# rplp1.L – MGC68562 protein in Xenopus laevis [Q6P699]

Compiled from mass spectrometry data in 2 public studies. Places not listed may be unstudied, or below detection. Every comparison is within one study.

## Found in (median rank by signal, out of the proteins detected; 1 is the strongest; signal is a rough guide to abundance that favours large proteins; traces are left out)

D11 blastomere; no. 46 of 430 (1 study)
oocytes; no. 550 of 5100 (1 study)

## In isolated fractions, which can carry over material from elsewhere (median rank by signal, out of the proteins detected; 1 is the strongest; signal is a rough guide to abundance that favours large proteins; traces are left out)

D11 blastomere, aspirated subcellular portion; no. 18 of 1200 (1 study)